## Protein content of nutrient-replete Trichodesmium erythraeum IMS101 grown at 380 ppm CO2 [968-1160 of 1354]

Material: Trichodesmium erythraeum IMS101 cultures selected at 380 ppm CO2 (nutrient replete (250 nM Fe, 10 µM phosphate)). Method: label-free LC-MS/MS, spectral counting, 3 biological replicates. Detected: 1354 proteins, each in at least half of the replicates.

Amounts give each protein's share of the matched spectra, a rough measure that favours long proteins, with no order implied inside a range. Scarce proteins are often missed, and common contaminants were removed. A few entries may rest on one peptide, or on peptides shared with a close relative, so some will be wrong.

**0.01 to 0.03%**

| id | description |
| --- | --- |
| gi|113473946 | DNA polymerase III subunit beta |
| gi|113473966 | hypothetical protein |
| gi|113474018 | hypothetical protein |
| gi|113474050 | cobyrinic acid a,c-diamide synthase |
| gi|113474051 | hypothetical protein |
| gi|113474053 | group 1 glycosyl transferase |
| gi|113474066 | hypothetical protein |
| gi|113474069 | Maf-like protein |
| gi|113474084 | cytochrome P450 |
| gi|113474100 | ABC transporter-like protein |
| gi|113474121 | hypothetical protein |
| gi|113474122 | hypothetical protein |
| gi|113474131 | Ppx/GppA phosphatase |
| gi|113474134 | redoxin |
| gi|113474204 | hypothetical protein |
| gi|113474279 | pentapeptide repeat-containing protein |
| gi|113474281 | oxidoreductase alpha (molybdopterin) subunit |
| gi|113474307 | hypothetical protein |
| gi|113474317 | orotidine 5'-phosphate decarboxylase |
| gi|113474339 | mannose-6-phosphate isomerase |
| gi|113474362 | FAD dependent oxidoreductase |
| gi|113474381 | flavin-containing monooxygenase FMO |
| gi|113474432 | hypothetical protein |
| gi|113474455 | Na-Ca exchanger/integrin-beta4 |
| gi|113474499 | adenylate/guanylate cyclase |
| gi|113474506 | hypothetical protein |
| gi|113474528 | hypothetical protein |
| gi|113474529 | HAD family hydrolase |
| gi|113474545 | short-chain dehydrogenase/reductase SDR |
| gi|113474546 | dihydropteroate synthase |
| gi|113474547 | hypothetical protein |
| gi|113474548 | hypothetical protein |
| gi|113474549 | hypothetical protein |
| gi|113474593 | ureC gene product |
| gi|113474618 | cob(I)yrinic acid a,c-diamide adenosyltransferase |
| gi|113474637 | def gene product |
| gi|113474684 | hydrogenobyrinic acid a,c-diamide cobaltochelatase |
| gi|113474714 | N-acetyltransferase GCN5 |
| gi|113474736 | HEAT repeat-containing PBS lyase |
| gi|113474749 | succinyldiaminopimelate transaminase |
| gi|113474773 | HEAT repeat-containing PBS lyase |
| gi|113474806 | homoserine kinase |
| gi|113474820 | serine/threonine protein kinase |
| gi|113474856 | PhzF family phenazine biosynthesis protein |
| gi|113474857 | hypothetical protein |
| gi|113474860 | ABC-2 type transporter |
| gi|113474876 | group 1 glycosyl transferase |
| gi|113474888 | deoxyribodipyrimidine photo-lyase type I |
| gi|113474937 | hypothetical protein |
| gi|113474964 | PilT protein-like protein |
| gi|113475050 | elongation factor P |
| gi|113475052 | hypothetical protein |
| gi|113475102 | tynA gene product |
| gi|113475175 | phosphoribosylaminoimidazole carboxylase ATPase subunit |
| gi|113475209 | hypothetical protein |
| gi|113475219 | anti-sigma-factor antagonist and sugar transfersase |
| gi|113475225 | chlL gene product |
| gi|113475244 | precorrin-4 C(11)-methyltransferase |
| gi|113475259 | ferredoxin thioredoxin reductase subunit beta |
| gi|113475332 | L-threonine aldolase |
| gi|113475401 | hypothetical protein |
| gi|113475438 | imidazole glycerol phosphate synthase subunit HisF |
| gi|113475441 | fmt gene product |
| gi|113475454 | hypothetical protein |
| gi|113475468 | alpha/beta hydrolase fold protein |
| gi|113475474 | hypothetical protein |
| gi|113475483 | hypothetical protein |
| gi|113475488 | 1-acyl-sn-glycerol-3-phosphate acyltransferase |
| gi|113475493 | hypothetical protein |
| gi|113475500 | zinc-binding alcohol dehydrogenase |
| gi|113475509 | peptidase C14, caspase catalytic subunit p20 |
| gi|113475524 | mannose-1-phosphate guanylyltransferase |
| gi|113475558 | integrin, beta chain-like |
| gi|113475569 | response regulator receiver protein |
| gi|113475570 | amino acid permease-associated protein |
| gi|113475577 | CAB/ELIP/HLIP-like protein |
| gi|113475600 | hypothetical protein |
| gi|113475614 | ferredoxin thioredoxin reductase subunit alpha |
| gi|113475615 | protein serine/threonine phosphatase |
| gi|113475647 | nadE gene product |
| gi|113475662 | ABC transporter-like protein |
| gi|113475667 | dihydroorotate dehydrogenase 2 |
| gi|113475678 | FAD dependent oxidoreductase |
| gi|113475706 | type 11 methyltransferase |
| gi|113475772 | hypothetical protein |
| gi|113475785 | hypothetical protein |
| gi|113475834 | FAD dependent oxidoreductase |
| gi|113475921 | hypothetical protein |
| gi|113475949 | RNA methyltransferase |
| gi|113475959 | gas vesicle synthesis protein GvpA |
| gi|113475977 | glycoside hydrolase family protein |
| gi|113475984 | magnesium transporter |
| gi|113476026 | CoA-binding protein |
| gi|113476040 | ABC transporter-like protein |
| gi|113476051 | type III restriction enzyme, res subunit |
| gi|113476100 | hypothetical protein |
| gi|113476103 | photosystem antenna protein-like protein |
| gi|113476139 | hypothetical protein |
| gi|113476142 | hypothetical protein |
| gi|113476210 | molybdopterin-binding oxidoreductase |
| gi|113476221 | haloacid dehalogenase-like hydrolase |
| gi|113476291 | hypothetical protein |
| gi|113476295 | DegT/DnrJ/EryC1/StrS aminotransferase |
| gi|113476338 | hypothetical protein |
| gi|113476351 | aldo/keto reductase |
| gi|113476393 | spermidine/putrescine ABC transporter ATPase |
| gi|113476395 | hypothetical protein |
| gi|113476409 | HpcH/HpaI aldolase |
| gi|113476415 | serine/threonine protein kinase |
| gi|113476418 | hypothetical protein |
| gi|113476421 | hypothetical protein |
| gi|113476475 | ribosome-binding factor A |
| gi|113476477 | hypothetical protein |
| gi|113476481 | creatininase |
| gi|113476494 | short chain dehydrogenase |
| gi|113476507 | hypothetical protein |
| gi|113476559 | infA gene product |
| gi|113476620 | heat shock protein Hsp20 |
| gi|113476648 | ABC transporter-like protein |
| gi|113476650 | KpsF/GutQ family protein |
| gi|113476652 | hypothetical protein |
| gi|113476654 | hypothetical protein |
| gi|113476667 | hypothetical protein |
| gi|113476713 | L-alanine dehydrogenase |
| gi|113476737 | hypothetical protein |
| gi|113476739 | hypothetical protein |
| gi|113476746 | hypothetical protein |
| gi|113476763 | type 11 methyltransferase |
| gi|113476768 | NAD(P)H-quinone oxidoreductase subunit 4 |
| gi|113476771 | putative CheA signal transduction histidine kinase |
| gi|113476784 | hypothetical protein |
| gi|113476794 | rpsN gene product |
| gi|113476803 | ribonuclease T2 |
| gi|113476819 | recombination and DNA strand exchange inhibitor protein |
| gi|113476862 | pyridine nucleotide-disulfide oxidoreductase dimerisation subunit |
| gi|113476863 | hypothetical protein |
| gi|113476864 | hypothetical protein |
| gi|113476884 | hypothetical protein |
| gi|113476899 | atpC gene product |
| gi|113476923 | Xaa-Pro dipeptidase |
| gi|113476955 | hypothetical protein |
| gi|113476956 | HAD family hydrolase |
| gi|113476969 | 2OG-Fe(II) oxygenase |
| gi|113476989 | filamentous hemagglutinin outer membrane protein |
| gi|113477039 | response regulator receiver protein |
| gi|113477060 | exodeoxyribonuclease III |
| gi|113477061 | hypothetical protein |
| gi|113477067 | signal transduction protein |
| gi|113477071 | GAF sensor signal transduction histidine kinase |
| gi|113477137 | alpha/beta hydrolase fold protein |
| gi|113477151 | FAD-binding monooxygenase |
| gi|113477163 | amidohydrolase |
| gi|113477180 | hypothetical protein |
| gi|113477193 | beta-N-acetylhexosaminidase |
| gi|113477238 | pyrH gene product |
| gi|113477240 | alpha/beta hydrolase fold protein |
| gi|113477241 | ABC transporter-like protein |
| gi|113477253 | hypothetical protein |
| gi|113477270 | type 12 methyltransferase |
| gi|113477279 | hypothetical protein |
| gi|113477287 | hypothetical protein |
| gi|113477300 | microcompartments protein |
| gi|113477316 | hypothetical protein |
| gi|113477331 | TrkA-domain-containing protein |
| gi|113477357 | hypothetical protein |
| gi|113477358 | hypothetical protein |
| gi|113477368 | hypothetical protein |
| gi|113477390 | hypothetical protein |
| gi|113477394 | cyclase/dehydrase |
| gi|113477408 | putative GAF sensor protein |
| gi|113477416 | hypothetical protein |
| gi|113477431 | hypothetical protein |
| gi|113477470 | class V aminotransferase |
| gi|113477499 | glutaredoxin 3 |
| gi|113477518 | pentapeptide repeat-containing protein |
| gi|113477535 | obgE gene product |
| gi|113477580 | alpha/beta hydrolase fold protein |
| gi|113477621 | glutaredoxin 3 |
| gi|113477636 | response regulator receiver protein |
| gi|113477674 | FAD-binding monooxygenase |
| gi|113477733 | microcompartments protein |
| gi|113477755 | serine/threonine protein kinase |
| gi|113477757 | hypothetical protein |
| gi|113477764 | hypothetical protein |
| gi|113477860 | cob(II)yrinic acid a,c-diamide reductase |
| gi|113477863 | hypothetical protein |
| gi|113477872 | N-6 DNA methylase |
| gi|113477876 | ammonium transporter |
| gi|113477931 | 2Fe-2S ferredoxin |
| gi|113478007 | hypothetical protein |
| gi|113478233 | CHAD domain-containing protein |
| gi|113478341 | anti-sigma-factor antagonist |
| gi|113478379 | stress protein |